**Escherichia coli yqcA Flavodoxin YqcA**

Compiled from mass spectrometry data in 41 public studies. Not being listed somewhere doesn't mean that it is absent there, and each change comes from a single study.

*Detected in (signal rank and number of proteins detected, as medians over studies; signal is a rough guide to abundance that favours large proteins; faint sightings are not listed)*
* cultured cells  #970 of 1900 (36 studies, middle half 860 to 1300)
* biofilm  #1200 of 2400 (1 study)
* cultured cells (Escherichia coli with Eggerthella lenta)  #900 of 1300 (1 study)
* cultured cells (Escherichia coli with Escherichia phage hildybeyeler)  #1300 of 2400 (1 study)

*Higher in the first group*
* early stationary phase vs exponential phase — Escherichia coli K-12 DH5α cells grown in M9LB medium — 1.7-fold (n=3)
* evolved K4Me1 vs K4e parental strain — engineered formatotrophic Escherichia coli K4 strains — 1.6-fold (n=3)
* tolC ybjP double deletion vs wild type, exponential phase — Escherichia coli BW25113 cells grown in Mueller Hinton broth, exponential phase — 1.6-fold (n=3)
* Resc4 expression vs natural metC expression — soluble fraction of E. coli delta metC cells grown in minimal medium to stationary phase — 1.7-fold (n=3)

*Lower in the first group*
* corramycin (0.125x MIC) vs DMSO — Escherichia coli ATCC 25922 cells grown in LB to early stationary phase — 1.7-fold (n=4)